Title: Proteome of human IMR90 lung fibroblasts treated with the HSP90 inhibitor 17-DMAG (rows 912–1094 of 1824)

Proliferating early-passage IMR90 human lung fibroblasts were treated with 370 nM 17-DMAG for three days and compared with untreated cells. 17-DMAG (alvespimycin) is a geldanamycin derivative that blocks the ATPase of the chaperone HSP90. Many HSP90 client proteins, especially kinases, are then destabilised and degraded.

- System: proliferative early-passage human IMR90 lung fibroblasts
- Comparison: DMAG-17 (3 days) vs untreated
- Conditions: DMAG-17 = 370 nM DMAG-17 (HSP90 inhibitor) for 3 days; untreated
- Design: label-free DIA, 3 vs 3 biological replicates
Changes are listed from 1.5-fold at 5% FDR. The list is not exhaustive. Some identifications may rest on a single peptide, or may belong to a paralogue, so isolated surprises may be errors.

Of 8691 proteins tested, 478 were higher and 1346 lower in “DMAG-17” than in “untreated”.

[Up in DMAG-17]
Gene	Factor
MECP2	1.6×
NECTIN3	1.6×
RHOBTB3	1.6×
TSPAN13	1.6×
SSH2	1.6×
ISCA1	1.6×
CSRP2	1.6×
DNASE2	1.6×
STIM1	1.6×
FAS	1.6×
RAB11FIP1	1.6×
UBE2R2	1.6×
BBX	1.6×
CMBL	1.6×
TTC33	1.6×
ZKSCAN1	1.6×
LDAF1	1.6×
PBXIP1	1.6×
SEZ6L2	1.6×
CARMIL1	1.6×
MRPS6	1.6×
S1PR2	1.6×
PTPN14	1.6×
DNAJB5	1.6×
PRKAB2	1.6×
KRTCAP2	1.6×
CPB2	1.6×
TMEM167B	1.6×
HEG1	1.6×
EI24	1.6×
SNTB1	1.6×
RNF216	1.6×
PTOV1	1.6×
LAMA4	1.6×
RAD23B	1.6×
HSPD1	1.6×
HSP90AB1	1.6×
PLOD1	1.6×
LMCD1	1.6×
FAM199X	1.6×
AFAP1	1.6×
SMNDC1	1.6×
TM2D1	1.6×
TMEM184C	1.6×
ENPP2	1.6×
FTH1	1.6×
CXXC5	1.6×
PABIR2	1.6×
SPAST	1.6×
PDXDC1	1.6×
TDRP	1.6×
ZNF275	1.6×
ATP6AP2	1.6×
HVCN1	1.6×
TCEAL1	1.5×
CHTOP	1.5×
SPINDOC	1.5×
RCN1	1.5×
ZNF532	1.5×
TRMT10A	1.5×
NAP1L5	1.5×
SRPX	1.5×
UBE2H	1.5×
CENPC	1.5×
ERO1B	1.5×
TM4SF1	1.5×
RNF121	1.5×
ARFIP2	1.5×
AAMP	1.5×
BRD1	1.5×
HEPH	1.5×
B3GNT9	1.5×
NUDT4	1.5×
ADI1	1.5×
ZNF561	1.5×
UBFD1	1.5×
BAG2	1.5×
NUDT14	1.5×
STOM	1.5×
FUOM	1.5×
SELENOS	1.5×
TRIM44	1.5×
TRIM13	1.5×
SNAP23	1.5×
EDA2R	1.5×
SESN2	1.5×
HINT3	1.5×
EFNB1	1.5×
SCAND1	1.5×
ARL5A	1.5×
CD81	1.5×
TMEM208	1.5×

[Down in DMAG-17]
Gene	Factor
DENND4B	2.2×
EME1	2.2×
PUS3	2.2×
TOE1	2.2×
CHAF1B	2.2×
SPRY4	2.2×
PDE4B	2.2×
CSRNP2	2.2×
POLA2	2.2×
SMG8	2.2×
UTP6	2.2×
FZD7	2.2×
GTF3C3	2.2×
WDHD1	2.2×
USP36	2.2×
UTP18	2.2×
TNC	2.2×
LRRC47	2.2×
IRF2BPL	2.2×
SOCS5	2.2×
WDFY3	2.2×
ZFP36L2	2.2×
LMO4	2.2×
UTP4	2.2×
TAF1A	2.2×
LRRC41	2.1×
GTF3C4	2.1×
SNX33	2.1×
CAPN7	2.1×
VCAN	2.1×
PLCB4	2.1×
EPHB2	2.1×
AGTPBP1	2.1×
FAM89B	2.1×
SHOC2	2.1×
TAOK2	2.1×
SPRYD3	2.1×
ECT2	2.1×
TFAP4	2.1×
FAM120C	2.1×
RGP1	2.1×
INTS12	2.1×
TRIM14	2.1×
GMNN	2.1×
CBX2	2.1×
INO80	2.1×
MAD2L1BP	2.1×
PDE1C	2.1×
CDK12	2.1×
KIF14	2.1×
PPP1R37	2.1×
FTSJ1	2.1×
LRRC8E	2.1×
PSRC1	2.1×
METTL22	2.1×
LDB1	2.1×
ALS2	2.1×
IFT88	2.1×
SBF2	2.1×
RIOX1	2.1×
MSMO1	2.1×
CDK7	2.1×
INTS1	2.1×
ZFC3H1	2.1×
CSNK1A1	2.1×
ERBIN	2.1×
PNPLA2	2.1×
HELZ2	2.1×
FLI1	2.1×
ZMYM3	2.1×
HMGCS1	2.1×
VPS13B	2.1×
FN1	2.1×
TBCD	2.1×
ATG10	2.1×
SACS	2.1×
THADA	2.1×
RMI2	2.1×
WDR43	2.1×
RELB	2.1×
BDNF	2.1×
SENP3	2.1×
WDR75	2.1×
INTS6	2.1×
PHF19	2.1×
NOL6	2.1×
CCBE1	2.1×
KIFC3	2.1×
NEK9	2.1×
CCDC85B	2.1×
CDK6	2.1×